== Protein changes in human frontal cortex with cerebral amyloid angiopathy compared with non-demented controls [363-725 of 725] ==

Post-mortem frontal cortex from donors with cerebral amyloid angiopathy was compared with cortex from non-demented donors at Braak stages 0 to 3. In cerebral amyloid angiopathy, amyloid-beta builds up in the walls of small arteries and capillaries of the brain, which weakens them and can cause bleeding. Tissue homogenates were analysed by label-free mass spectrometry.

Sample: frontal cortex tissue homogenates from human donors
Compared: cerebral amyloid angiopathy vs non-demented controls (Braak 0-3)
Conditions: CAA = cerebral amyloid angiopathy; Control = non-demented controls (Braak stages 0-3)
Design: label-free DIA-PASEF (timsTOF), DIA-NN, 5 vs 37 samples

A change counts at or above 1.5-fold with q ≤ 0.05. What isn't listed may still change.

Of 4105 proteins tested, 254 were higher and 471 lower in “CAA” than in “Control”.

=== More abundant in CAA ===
RPS25 (Small ribosomal subunit protein eS25): 1.6x, 5/5 agree; CNTFR (Ciliary neurotrophic factor receptor subunit alpha): 1.6x, 5/5 agree; IGFBP5 (Insulin-like growth factor-binding protein 5): 1.6x, 4/5 agree; AQP4 (Aquaporin-4): 1.6x, 5/5 agree; CLU (Clusterin): 1.6x, 5/5 agree; UBC (Polyubiquitin-C): 1.6x, 5/5 agree; CD151 (CD151 antigen): 1.6x, 5/5 agree; PRDX1 (Peroxiredoxin-1): 1.6x, 5/5 agree; JPT2 (Jupiter microtubule associated homolog 2): 1.6x, 5/5 agree; ALAD (Delta-aminolevulinic acid dehydratase): 1.6x, 5/5 agree; PNP (Purine nucleoside phosphorylase): 1.6x, 5/5 agree; LMOD1 (Leiomodin-1): 1.6x, 4/4 agree.
RDX (Radixin): 1.6x, 5/5 agree; BLOC1S2 (Biogenesis of lysosome-related organelles complex 1 subunit 2): 1.6x, 5/5 agree; NUCKS1 (Nuclear ubiquitous casein and cyclin-dependent kinase substrate 1): 1.6x, 5/5 agree; H4C1 (Histone H4): 1.6x, 5/5 agree; PGLS (6-phosphogluconolactonase): 1.6x, 5/5 agree; H2BC12/H2BC12L/H2BC5/… (Histone H2B type 1-K): 1.6x, 5/5 agree; TALDO1 (Transaldolase): 1.6x, 5/5 agree; EFEMP1 (EGF-containing fibulin-like extracellular matrix protein 1): 1.6x, 5/5 agree; AAMDC (Mth938 domain-containing protein): 1.6x, 5/5 agree; AKR1B1 (Aldo-keto reductase family 1 member B1): 1.6x, 5/5 agree; GYG1 (Glycogenin-1): 1.5x, 5/5 agree; SEPTIN10 (Septin-10): 1.5x, 5/5 agree.
NID1 (Nidogen-1): 1.5x, 5/5 agree; C9 (Complement component C9): 1.5x, 5/5 agree; FLNC (Filamin-C): 1.5x, 5/5 agree; WASF2 (Actin-binding protein WASF2): 1.5x, 5/5 agree; ELAVL2 (ELAV-like protein 2): 1.5x, 4/5 agree; SOD3 (Extracellular superoxide dismutase [Cu-Zn]): 1.5x, 4/5 agree; ISYNA1 (Inositol-3-phosphate synthase 1): 1.5x, 5/5 agree; ELAVL1 (ELAV-like protein 1): 1.5x, 5/5 agree; PLCXD3 (PI-PLC X domain-containing protein 3): 1.5x, 5/5 agree; FOLH1 (Glutamate carboxypeptidase 2): 1.5x, 5/5 agree; NPEPL1 (Probable aminopeptidase NPEPL1): 1.5x, 5/5 agree; PTGS1 (Prostaglandin G/H synthase 1): 1.5x, 5/5 agree.
HAAO (3-hydroxyanthranilate 3,4-dioxygenase): 1.5x, 5/5 agree; TPM2 (Tropomyosin beta chain): 1.5x, 5/5 agree; NRIP2 (Nuclear receptor-interacting protein 2): 1.5x, 5/5 agree; RAB33B (Ras-related protein Rab-33B): 1.5x, 3/3 agree; PTGR2 (Prostaglandin reductase 2): 1.5x, 5/5 agree; KDSR (3-ketodihydrosphingosine reductase): 1.5x, 5/5 agree; BCAS1 (Breast carcinoma-amplified sequence 1): 1.5x, 5/5 agree; GBP1 (Guanylate-binding protein 1): 1.5x, 5/5 agree; AGO3 (Protein argonaute-3): 1.5x, 5/5 agree; CALB1 (Calbindin): 1.5x, 5/5 agree; BBOX1 (Gamma-butyrobetaine dioxygenase): 1.5x, 5/5 agree; ANP32B (Acidic leucine-rich nuclear phosphoprotein 32 family member B): 1.5x, 5/5 agree.
RBMX (RNA-binding motif protein, X chromosome): 1.5x, 5/5 agree; ITGB1 (Integrin beta-1): 1.5x, 5/5 agree; C1S (Complement C1s subcomponent): 1.5x, 5/5 agree; IGHG2 (Immunoglobulin heavy constant gamma 2): 1.5x, 4/5 agree; CCAR1 (Cell division cycle and apoptosis regulator protein 1): 1.5x, 4/4 agree; CP (Ceruloplasmin): 1.5x, 5/5 agree; PSMA4 (Proteasome subunit alpha type-4): 1.5x, 5/5 agree; C3 (Complement C3): 1.5x, 5/5 agree; VCL (Vinculin): 1.5x, 5/5 agree; TMX1 (Thioredoxin-related transmembrane protein 1): 1.5x, 5/5 agree; SCPEP1 (Retinoid-inducible serine carboxypeptidase): 1.5x, 5/5 agree; PLCB3 (1-phosphatidylinositol 4,5-bisphosphate phosphodiesterase beta-3): 1.5x, 5/5 agree.
STOM (Stomatin): 1.5x, 5/5 agree; SGCD (Delta-sarcoglycan): 1.5x, 5/5 agree; PARP4 (Protein mono-ADP-ribosyltransferase PARP4): 1.5x, 5/5 agree; QDPR (Dihydropteridine reductase): 1.5x, 5/5 agree; FABP5 (Fatty acid-binding protein 5): 1.5x, 5/5 agree; CAPN1 (Calpain-1 catalytic subunit): 1.5x, 5/5 agree; RNASET2 (Ribonuclease T2): 1.5x, 5/5 agree; ADD3 (Gamma-adducin): 1.5x, 5/5 agree; HRG (Histidine-rich glycoprotein): 1.5x, 5/5 agree; ADCYAP1R1 (Pituitary adenylate cyclase-activating polypeptide type I receptor): 1.5x, 5/5 agree; AHNAK2 (Protein AHNAK2): 1.5x, 5/5 agree; EPHX1 (Epoxide hydrolase 1): 1.5x, 5/5 agree.
GPT (Alanine aminotransferase 1): 1.5x, 5/5 agree; IDH1 (Isocitrate dehydrogenase [NADP] cytoplasmic): 1.5x, 5/5 agree; DHRS4 (Dehydrogenase/reductase SDR family member 4): 1.5x, 5/5 agree; SLC25A13 (Electrogenic aspartate/glutamate antiporter SLC25A13, mitochondrial): 1.5x, 4/5 agree.

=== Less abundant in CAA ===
ELOC (Elongin-C): 1.8x, 5/5 agree; CSE1L (Exportin-2): 1.8x, 5/5 agree; PCSK1 (Neuroendocrine convertase 1): 1.8x, 5/5 agree; ASMTL (Probable bifunctional dTTP/UTP pyrophosphatase/methyltransferase protein): 1.8x, 5/5 agree; FARSA (Phenylalanine--tRNA ligase alpha subunit): 1.8x, 5/5 agree; NUDT4 (Diphosphoinositol polyphosphate phosphohydrolase 2): 1.8x, 5/5 agree; YWHAH (14-3-3 protein eta): 1.8x, 5/5 agree; HDAC6 (Protein deacetylase HDAC6): 1.8x, 5/5 agree; HNRNPA3 (Heterogeneous nuclear ribonucleoprotein A3): 1.8x, 5/5 agree; AP1S1 (AP-1 complex subunit sigma-1A): 1.8x, 5/5 agree; ACSF2 (Medium-chain acyl-CoA ligase ACSF2, mitochondrial): 1.8x, 5/5 agree; GUK1 (Guanylate kinase): 1.8x, 5/5 agree; ADCY1 (Adenylate cyclase type 1): 1.8x, 5/5 agree; VPS13D (Intermembrane lipid transfer protein VPS13D): 1.8x, 5/5 agree; RBSN (Rabenosyn-5): 1.8x, 3/3 agree; IDH3G (Isocitrate dehydrogenase [NAD] subunit gamma, mitochondrial): 1.8x, 5/5 agree; UBA1 (Ubiquitin-like modifier-activating enzyme 1): 1.8x, 5/5 agree; TNPO1 (Transportin-1): 1.8x, 5/5 agree; PRXL2B (Prostamide/prostaglandin F synthase): 1.8x, 5/5 agree.
SLC27A4 (Long-chain fatty acid transport protein 4): 1.8x, 5/5 agree; LZTFL1 (Leucine zipper transcription factor-like protein 1): 1.8x, 5/5 agree; PGGT1B (Geranylgeranyl transferase type-1 subunit beta): 1.8x, 4/5 agree; EXOC5 (Exocyst complex component 5): 1.8x, 5/5 agree; TXNDC9 (Thioredoxin domain-containing protein 9): 1.8x, 3/3 agree; HGS (Hepatocyte growth factor-regulated tyrosine kinase substrate): 1.8x, 5/5 agree; ATCAY (Caytaxin): 1.8x, 5/5 agree; PIP4K2C (Phosphatidylinositol 5-phosphate 4-kinase type-2 gamma): 1.8x, 5/5 agree; SH3GLB2 (Endophilin-B2): 1.8x, 5/5 agree; PLXNA1 (Plexin-A1): 1.8x, 5/5 agree; FSD1L (FSD1-like protein): 1.8x, 4/4 agree; KIF13B (Kinesin-like protein KIF13B): 1.8x, 3/3 agree; RPS6KA2 (Ribosomal protein S6 kinase alpha-2): 1.8x, 5/5 agree; PTPRA (Receptor-type tyrosine-protein phosphatase alpha): 1.8x, 5/5 agree; AGFG1 (Arf-GAP domain and FG repeat-containing protein 1): 1.8x, 5/5 agree; VTA1 (Vacuolar protein sorting-associated protein VTA1 homolog): 1.8x, 5/5 agree; TACO1 (Translational activator of cytochrome c oxidase 1): 1.8x, 5/5 agree; NCALD (Neurocalcin-delta): 1.8x, 5/5 agree; SGSM1 (Small G protein signaling modulator 1): 1.8x, 5/5 agree.
RARS1 (Arginine--tRNA ligase, cytoplasmic): 1.8x, 5/5 agree; SLC6A7 (Sodium-dependent proline transporter): 1.8x, 3/3 agree; UBA6 (Ubiquitin-like modifier-activating enzyme 6): 1.8x, 5/5 agree; RPL24 (Large ribosomal subunit protein eL24): 1.8x, 5/5 agree; DBT (Lipoamide acyltransferase component of branched-chain alpha-keto acid dehydrogenase complex, mitochondrial): 1.8x, 5/5 agree; EIF4G2 (Eukaryotic translation initiation factor 4 gamma 2): 1.8x, 5/5 agree; ESYT1 (Extended synaptotagmin-1): 1.8x, 5/5 agree; EIF4H (Eukaryotic translation initiation factor 4H): 1.8x, 5/5 agree; TBCB (Tubulin-folding cofactor B): 1.8x, 5/5 agree; ARHGEF7 (Rho guanine nucleotide exchange factor 7): 1.8x, 5/5 agree; WDR1 (WD repeat-containing protein 1): 1.8x, 5/5 agree; TTPAL (Alpha-tocopherol transfer protein-like): 1.7x, 3/3 agree; SNX3 (Sorting nexin-3): 1.7x, 5/5 agree; SLC4A10 (Sodium-driven chloride bicarbonate exchanger): 1.7x, 5/5 agree; TWF2 (Twinfilin-2): 1.7x, 5/5 agree; ARHGAP1 (Rho GTPase-activating protein 1): 1.7x, 5/5 agree; MRPS34 (Small ribosomal subunit protein mS34): 1.7x, 5/5 agree; ELMO2 (Engulfment and cell motility protein 2): 1.7x, 5/5 agree; MFN2 (Mitofusin-2): 1.7x, 5/5 agree.
RGS7 (Regulator of G-protein signaling 7): 1.7x, 5/5 agree; BRSK2 (Serine/threonine-protein kinase BRSK2): 1.7x, 3/3 agree; SRRT (Serrate RNA effector molecule homolog): 1.7x, 4/5 agree; NDUFC1 (NADH dehydrogenase [ubiquinone] 1 subunit C1, mitochondrial): 1.7x, 5/5 agree; ACSL6 (Long-chain-fatty-acid--CoA ligase 6): 1.7x, 5/5 agree; PIK3C3 (Phosphatidylinositol 3-kinase catalytic subunit type 3): 1.7x, 2/2 agree; SBF1 (Myotubularin-related protein 5): 1.7x, 5/5 agree; CAP2 (Adenylyl cyclase-associated protein 2): 1.7x, 5/5 agree; SEPTIN5 (Septin-5): 1.7x, 5/5 agree; PGAM1 (Phosphoglycerate mutase 1): 1.7x, 4/5 agree; DNAJC6 (Auxilin): 1.7x, 5/5 agree; RANBP1 (Ran-specific GTPase-activating protein): 1.7x, 5/5 agree; RABGEF1 (Rab5 GDP/GTP exchange factor): 1.7x, 5/5 agree; PPP2R5D (Serine/threonine-protein phosphatase 2A 56 kDa regulatory subunit delta isoform): 1.7x, 5/5 agree; SEC22B (Vesicle-trafficking protein SEC22b): 1.7x, 5/5 agree; CRYM (Ketimine reductase mu-crystallin): 1.7x, 5/5 agree; MRPS11 (Small ribosomal subunit protein uS11m): 1.7x, 5/5 agree; USP9X (Ubiquitin carboxyl-terminal hydrolase 9X): 1.7x, 5/5 agree; PDE12 (2',5'-phosphodiesterase 12): 1.7x, 5/5 agree.
STX1A (Syntaxin-1A): 1.7x, 5/5 agree; PPFIA3 (Liprin-alpha-3): 1.7x, 5/5 agree; PRKACB (cAMP-dependent protein kinase catalytic subunit beta): 1.7x, 5/5 agree; AAK1 (AP2-associated protein kinase 1): 1.7x, 5/5 agree; CAPRIN1 (Caprin-1): 1.7x, 4/5 agree; ABHD6 (Monoacylglycerol lipase ABHD6): 1.7x, 3/3 agree; TIMM44 (Mitochondrial import inner membrane translocase subunit TIM44): 1.7x, 5/5 agree; ATAD3A (ATPase family AAA domain-containing protein 3A): 1.7x, 5/5 agree; KIF2A (Kinesin-like protein KIF2A): 1.7x, 5/5 agree; CCDC22 (Coiled-coil domain-containing protein 22): 1.7x, 5/5 agree; HSPA4L (Heat shock 70 kDa protein 4L): 1.7x, 5/5 agree; EEF1B2 (Elongation factor 1-beta): 1.7x, 5/5 agree; C2CD4C (C2 calcium-dependent domain-containing protein 4C): 1.7x, 3/3 agree; G3BP1 (Ras GTPase-activating protein-binding protein 1): 1.7x, 4/5 agree; AP3D1 (AP-3 complex subunit delta-1): 1.7x, 5/5 agree; WDR17 (WD repeat-containing protein 17): 1.7x, 5/5 agree; MRPS25 (Small ribosomal subunit protein mS25): 1.7x, 4/4 agree; IARS2 (Isoleucine--tRNA ligase, mitochondrial): 1.7x, 5/5 agree; RAP1GDS1 (Rap1 GTPase-GDP dissociation stimulator 1): 1.7x, 4/5 agree.
UCHL3 (Ubiquitin carboxyl-terminal hydrolase isozyme L3): 1.7x, 4/5 agree; NCKIPSD (NCK-interacting protein with SH3 domain): 1.7x, 5/5 agree; MLF2 (Myeloid leukemia factor 2): 1.7x, 5/5 agree; PDP1 ([Pyruvate dehydrogenase [acetyl-transferring]]-phosphatase 1, mitochondrial): 1.7x, 5/5 agree; MTMR12 (Myotubularin-related protein 12): 1.7x, 5/5 agree; AKR1A1 (Aldo-keto reductase family 1 member A1): 1.7x, 5/5 agree; CTPS1 (CTP synthase 1): 1.7x, 5/5 agree; EHD4 (EH domain-containing protein 4): 1.7x, 5/5 agree; PHPT1 (14 kDa phosphohistidine phosphatase): 1.7x, 4/5 agree; EPB41L1 (Band 4.1-like protein 1): 1.7x, 5/5 agree; ATAD1 (Outer mitochondrial transmembrane helix translocase): 1.7x, 5/5 agree; NONO (Non-POU domain-containing octamer-binding protein): 1.7x, 5/5 agree; STXBP3 (Syntaxin-binding protein 3): 1.7x, 5/5 agree; PEX5L (PEX5-related protein): 1.7x, 5/5 agree; SARS2 (Serine--tRNA ligase, mitochondrial): 1.7x, 5/5 agree; PTGR3 (Prostaglandin reductase 3): 1.7x, 5/5 agree; AK4 (Adenylate kinase 4, mitochondrial): 1.7x, 5/5 agree; EPB41L3 (Band 4.1-like protein 3): 1.7x, 5/5 agree; NUDCD3 (NudC domain-containing protein 3): 1.7x, 5/5 agree.
TBC1D15 (TBC1 domain family member 15): 1.7x, 5/5 agree; MTMR1 (Phosphatidylinositol-3-phosphate phosphatase MTMR1): 1.7x, 4/5 agree; VPS53 (Vacuolar protein sorting-associated protein 53 homolog): 1.7x, 5/5 agree; YWHAZ (14-3-3 protein zeta/delta): 1.7x, 5/5 agree; NANS (N-acetylneuraminate-9-phosphate synthase): 1.7x, 5/5 agree; MOB4 (MOB-like protein phocein): 1.6x, 5/5 agree; COMMD2 (COMM domain-containing protein 2): 1.6x, 3/3 agree; EIPR1 (EARP and GARP complex-interacting protein 1): 1.6x, 5/5 agree; USO1 (General vesicular transport factor p115): 1.6x, 5/5 agree; HNRNPA0 (Heterogeneous nuclear ribonucleoprotein A0): 1.6x, 4/5 agree; GAD1 (Glutamate decarboxylase 1): 1.6x, 5/5 agree; PTPN23 (Tyrosine-protein phosphatase non-receptor type 23): 1.6x, 5/5 agree; PPP2R1A (Serine/threonine-protein phosphatase 2A 65 kDa regulatory subunit A alpha isoform): 1.6x, 5/5 agree; ATG3 (Ubiquitin-like-conjugating enzyme ATG3): 1.6x, 4/4 agree; DDX17 (Probable ATP-dependent RNA helicase DDX17): 1.6x, 4/5 agree; PI4KA (Phosphatidylinositol 4-kinase alpha): 1.6x, 5/5 agree; TSTD1 (Thiosulfate:glutathione sulfurtransferase): 1.6x, 5/5 agree; FAM98B (Protein FAM98B): 1.6x, 5/5 agree; PISD (Phosphatidylserine decarboxylase proenzyme, mitochondrial): 1.6x, 5/5 agree.
SLIRP (SRA stem-loop-interacting RNA-binding protein, mitochondrial): 1.6x, 5/5 agree; NAPB (Beta-soluble NSF attachment protein): 1.6x, 5/5 agree; ZPR1 (Zinc finger protein ZPR1): 1.6x, 4/5 agree; MCCC1 (Methylcrotonoyl-CoA carboxylase subunit alpha, mitochondrial): 1.6x, 5/5 agree; NFS1 (Cysteine desulfurase): 1.6x, 5/5 agree; RIC8A (Chaperone Ric-8A): 1.6x, 5/5 agree; TUBB3 (Tubulin beta-3 chain): 1.6x, 5/5 agree; IDH2 (Isocitrate dehydrogenase [NADP], mitochondrial): 1.6x, 5/5 agree; VPS45 (Vacuolar protein sorting-associated protein 45): 1.6x, 5/5 agree; PDHA1 (Pyruvate dehydrogenase E1 component subunit alpha, somatic form, mitochondrial): 1.6x, 5/5 agree; MMUT (Methylmalonyl-CoA mutase, mitochondrial): 1.6x, 4/5 agree; PRKCE (Protein kinase C epsilon type): 1.6x, 5/5 agree; SNX12 (Sorting nexin-12): 1.6x, 5/5 agree; SMS (Spermine synthase): 1.6x, 4/5 agree; DENND4C (DENN domain-containing protein 4C): 1.6x, 5/5 agree; SLK (STE20-like serine/threonine-protein kinase): 1.6x, 5/5 agree; PLPBP (Pyridoxal phosphate homeostasis protein): 1.6x, 5/5 agree; NCLN (BOS complex subunit NCLN): 1.6x, 5/5 agree; RAP1GAP2 (Rap1 GTPase-activating protein 2): 1.6x, 5/5 agree.
MARK3 (MAP/microtubule affinity-regulating kinase 3): 1.6x, 4/5 agree; MRPL53 (Large ribosomal subunit protein mL53): 1.6x, 5/5 agree; EIF4EBP2 (Eukaryotic translation initiation factor 4E-binding protein 2): 1.6x, 4/5 agree; PFKL (ATP-dependent 6-phosphofructokinase, liver type): 1.6x, 5/5 agree; MSRA (Mitochondrial peptide methionine sulfoxide reductase): 1.6x, 4/5 agree; Mgu (Uroporphyrinogen-III synthase): 1.6x, 5/5 agree; LRRC47 (Leucine-rich repeat-containing protein 47): 1.6x, 5/5 agree; PPP6R2 (Serine/threonine-protein phosphatase 6 regulatory subunit 2): 1.6x, 5/5 agree; RCN2 (Reticulocalbin-2): 1.6x, 5/5 agree; OXCT1 (Succinyl-CoA:3-ketoacid coenzyme A transferase 1, mitochondrial): 1.6x, 5/5 agree; EIF4G1 (Eukaryotic translation initiation factor 4 gamma 1): 1.6x, 5/5 agree; ARL2 (ADP-ribosylation factor-like protein 2): 1.6x, 5/5 agree; PSMD14 (26S proteasome non-ATPase regulatory subunit 14): 1.6x, 5/5 agree; MROH1 (Maestro heat-like repeat-containing protein family member 1): 1.6x, 3/3 agree; ELOB (Elongin-B): 1.6x, 5/5 agree; EARS2 (Nondiscriminating glutamyl-tRNA synthetase EARS2, mitochondrial): 1.6x, 5/5 agree; PDHB (Pyruvate dehydrogenase E1 component subunit beta, mitochondrial): 1.6x, 5/5 agree; SNX9 (Sorting nexin-9): 1.6x, 5/5 agree; SCO1 (Protein SCO1 homolog, mitochondrial): 1.6x, 5/5 agree.
TLN2 (Talin-2): 1.6x, 5/5 agree; DLG4 (Disks large homolog 4): 1.6x, 5/5 agree; LYPLA2 (Acyl-protein thioesterase 2): 1.6x, 4/5 agree; AKT1S1 (Proline-rich AKT1 substrate 1): 1.6x, 5/5 agree; RANBP6 (Ran-binding protein 6): 1.6x, 5/5 agree; AVL9 (Late secretory pathway protein AVL9 homolog): 1.6x, 5/5 agree; EXOC4 (Exocyst complex component 4): 1.6x, 5/5 agree; SCN2A (Sodium channel protein type 2 subunit alpha): 1.6x, 5/5 agree; ADAP1 (Arf-GAP with dual PH domain-containing protein 1): 1.6x, 5/5 agree; RAPGEF2 (Rap guanine nucleotide exchange factor 2): 1.6x, 5/5 agree; EEF1D (Elongation factor 1-delta): 1.6x, 5/5 agree; ATXN2 (Ataxin-2): 1.6x, 5/5 agree; ARFGEF1 (Brefeldin A-inhibited guanine nucleotide-exchange protein 1): 1.6x, 5/5 agree; UMPS (Uridine 5'-monophosphate synthase): 1.6x, 5/5 agree; LMCD1 (LIM and cysteine-rich domains protein 1): 1.6x, 4/5 agree; ABLIM2 (Actin-binding LIM protein 2): 1.6x, 5/5 agree; AIP (AH receptor-interacting protein): 1.6x, 5/5 agree; NIPSNAP1 (Protein NipSnap homolog 1): 1.6x, 5/5 agree; ARHGAP5 (Rho GTPase-activating protein 5): 1.6x, 5/5 agree.
DGLUCY (D-glutamate cyclase, mitochondrial): 1.6x, 4/5 agree; STAM2 (Signal transducing adapter molecule 2): 1.6x, 4/4 agree; RBM12 (RNA-binding protein 12): 1.6x, 4/5 agree; TXN2 (Thioredoxin, mitochondrial): 1.6x, 5/5 agree; PC (Pyruvate carboxylase, mitochondrial): 1.6x, 5/5 agree; ARL15 (ADP-ribosylation factor-like protein 15): 1.6x, 5/5 agree; CADPS2 (Calcium-dependent secretion activator 2): 1.6x, 4/4 agree; PCYT2 (Ethanolamine-phosphate cytidylyltransferase): 1.6x, 4/5 agree; MAP2K2 (Dual specificity mitogen-activated protein kinase kinase 2): 1.6x, 5/5 agree; KIF5C (Kinesin heavy chain isoform 5C): 1.6x, 4/5 agree; PPTC7 (Protein phosphatase PTC7 homolog): 1.6x, 4/5 agree; YWHAQ (14-3-3 protein theta): 1.6x, 4/5 agree; TECPR1 (Tectonin beta-propeller repeat-containing protein 1): 1.6x, 5/5 agree; EEF1E1 (Eukaryotic translation elongation factor 1 epsilon-1): 1.6x, 3/3 agree; SUGT1 (Protein SGT1 homolog): 1.6x, 5/5 agree; HP1BP3 (Heterochromatin protein 1-binding protein 3): 1.6x, 4/5 agree; SNRPC (U1 small nuclear ribonucleoprotein C): 1.6x, 4/5 agree; STXBP5 (Syntaxin-binding protein 5): 1.6x, 5/5 agree; PPCS (Phosphopantothenate--cysteine ligase): 1.6x, 4/4 agree.
AHSA1 (Activator of 90 kDa heat shock protein ATPase homolog 1): 1.6x, 5/5 agree; OSBPL1A (Oxysterol-binding protein-related protein 1): 1.5x, 5/5 agree; PLCL1 (Inactive phospholipase C-like protein 1): 1.5x, 4/5 agree; MLST8 (Target of rapamycin complex subunit LST8): 1.5x, 5/5 agree; MT-ND5 (NADH-ubiquinone oxidoreductase chain 5): 1.5x, 5/5 agree; GAS7 (Growth arrest-specific protein 7): 1.5x, 5/5 agree; PRODH (Proline dehydrogenase 1, mitochondrial): 1.5x, 5/5 agree; MAIP1 (m-AAA protease-interacting protein 1, mitochondrial): 1.5x, 5/5 agree; HTATIP2 (Protein HTATIP2): 1.5x, 4/5 agree; EXOC8 (Exocyst complex component 8): 1.5x, 5/5 agree; HYCC2 (Hyccin 2): 1.5x, 5/5 agree; CBR1 (Carbonyl reductase [NADPH] 1): 1.5x, 5/5 agree; GART (Trifunctional purine biosynthetic protein adenosine-3): 1.5x, 5/5 agree; FASN (Fatty acid synthase): 1.5x, 4/5 agree; PPIH (Peptidyl-prolyl cis-trans isomerase H): 1.5x, 5/5 agree; VPS33A (Vacuolar protein sorting-associated protein 33A): 1.5x, 5/5 agree; PLXNC1 (Plexin-C1): 1.5x, 5/5 agree; HERC4 (Probable E3 ubiquitin-protein ligase HERC4): 1.5x, 4/5 agree; CRBN (Protein cereblon): 1.5x, 5/5 agree.
MRPL24 (Large ribosomal subunit protein uL24m): 1.5x, 5/5 agree; CRIP2 (Cysteine-rich protein 2): 1.5x, 5/5 agree; GSTM3 (Glutathione S-transferase Mu 3): 1.5x, 5/5 agree; CRMP1 (Dihydropyrimidinase-related protein 1): 1.5x, 5/5 agree; EXOC2 (Exocyst complex component 2): 1.5x, 5/5 agree; LASP1 (LIM and SH3 domain protein 1): 1.5x, 5/5 agree; SNX4 (Sorting nexin-4): 1.5x, 5/5 agree; MARK1 (Serine/threonine-protein kinase MARK1): 1.5x, 5/5 agree; CCDC43 (Coiled-coil domain-containing protein 43): 1.5x, 5/5 agree; TAOK1 (Serine/threonine-protein kinase TAO1): 1.5x, 5/5 agree; ASAP1 (Arf-GAP with SH3 domain, ANK repeat and PH domain-containing protein 1): 1.5x, 5/5 agree; KARS1 (Lysine--tRNA ligase): 1.5x, 5/5 agree; RFTN1 (Raftlin): 1.5x, 5/5 agree; PALS2 (Protein PALS2): 1.5x, 5/5 agree; NCOA7 (Nuclear receptor coactivator 7): 1.5x, 4/5 agree; HSP90AA1 (Heat shock protein HSP 90-alpha): 1.5x, 5/5 agree; FAM162B (Protein FAM162B): 1.5x, 5/5 agree; CTNNB1 (Catenin beta-1): 1.5x, 5/5 agree; TUFM (Elongation factor Tu, mitochondrial): 1.5x, 5/5 agree.
WDR7 (WD repeat-containing protein 7): 1.5x, 5/5 agree; STAM (Signal transducing adapter molecule 1): 1.5x, 5/5 agree; ARFGAP3 (ADP-ribosylation factor GTPase-activating protein 3): 1.5x, 5/5 agree; PPP2CA (Serine/threonine-protein phosphatase 2A catalytic subunit alpha isoform): 1.5x, 5/5 agree; IP6K1 (Inositol hexakisphosphate kinase 1): 1.5x, 5/5 agree; VPS26B (Vacuolar protein sorting-associated protein 26B): 1.5x, 5/5 agree; REPS2 (RalBP1-associated Eps domain-containing protein 2): 1.5x, 5/5 agree; PFKP (ATP-dependent 6-phosphofructokinase, platelet type): 1.5x, 5/5 agree; ALDH18A1 (Delta-1-pyrroline-5-carboxylate synthase): 1.5x, 4/5 agree; SH3GLB1 (Endophilin-B1): 1.5x, 5/5 agree; DNAJC7 (DnaJ homolog subfamily C member 7): 1.5x, 5/5 agree; GSPT1 (Eukaryotic peptide chain release factor GTP-binding subunit ERF3A): 1.5x, 5/5 agree; GSTK1 (Glutathione S-transferase kappa 1): 1.5x, 5/5 agree; GPI (Glucose-6-phosphate isomerase): 1.5x, 4/5 agree; HNRNPF (Heterogeneous nuclear ribonucleoprotein F): 1.5x, 4/5 agree; USP14 (Ubiquitin carboxyl-terminal hydrolase 14): 1.5x, 5/5 agree; GATD3B (Putative glutamine amidotransferase-like class 1 domain-containing protein 3B, mitochondrial): 1.5x, 4/5 agree; CTNNBL1 (Beta-catenin-like protein 1): 1.5x, 4/4 agree; CMPK1 (UMP-CMP kinase): 1.5x, 5/5 agree.
EXOC7 (Exocyst complex component 7): 1.5x, 5/5 agree; PNPT1 (Polyribonucleotide nucleotidyltransferase 1, mitochondrial): 1.5x, 5/5 agree; BCAS3 (BCAS3 microtubule associated cell migration factor): 1.5x, 2/2 agree; HPCA (Neuron-specific calcium-binding protein hippocalcin): 1.5x, 4/5 agree; ATPAF1 (ATP synthase mitochondrial F1 complex assembly factor 1): 1.5x, 5/5 agree; GOLGA3 (Golgin subfamily A member 3): 1.5x, 5/5 agree; LIN7B (Protein lin-7 homolog B): 1.5x, 5/5 agree; PPP2R5C (Serine/threonine-protein phosphatase 2A 56 kDa regulatory subunit gamma isoform): 1.5x, 5/5 agree; SRP72 (Signal recognition particle subunit SRP72): 1.5x, 5/5 agree; SHMT2 (Serine hydroxymethyltransferase, mitochondrial): 1.5x, 4/5 agree; TOMM70 (Mitochondrial import receptor subunit TOM70): 1.5x, 5/5 agree; PPID (Peptidyl-prolyl cis-trans isomerase D): 1.5x, 4/4 agree; PDE4D (3',5'-cyclic-AMP phosphodiesterase 4D): 1.5x, 3/3 agree; BPHL (Serine hydrolase BPHL): 1.5x, 4/5 agree; UBA5 (Ubiquitin-like modifier-activating enzyme 5): 1.5x, 5/5 agree; PPP1CB (Serine/threonine-protein phosphatase PP1-beta catalytic subunit): 1.5x, 5/5 agree; UBE2B (Ubiquitin-conjugating enzyme E2 B): 1.5x, 4/5 agree; SCRN1 (Secernin-1): 1.5x, 4/5 agree; PGRMC1 (Membrane-associated progesterone receptor component 1): 1.5x, 5/5 agree.
POMK (Protein O-mannose kinase): 1.5x, 5/5 agree; SHFL (Shiftless antiviral inhibitor of ribosomal frameshifting protein): 1.5x, 5/5 agree.